Title: Zinc finger AN1-type containing 5 (ZFAND5) in Chlorocebus sabaeus [A0A0D9R7D4]

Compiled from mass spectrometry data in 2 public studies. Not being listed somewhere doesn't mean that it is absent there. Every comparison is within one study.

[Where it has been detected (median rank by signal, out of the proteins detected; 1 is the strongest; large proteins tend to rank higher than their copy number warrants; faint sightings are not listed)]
  Vero E6 cells [no. 3800 of 6100 (1 study)]
  COS-7 cells [no. 5000 of 7900 (1 study)]

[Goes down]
  SARS-CoV-2 infection (24 h) vs mock — Vero E6 African green monkey kidney cells — 1.7-fold (n=3)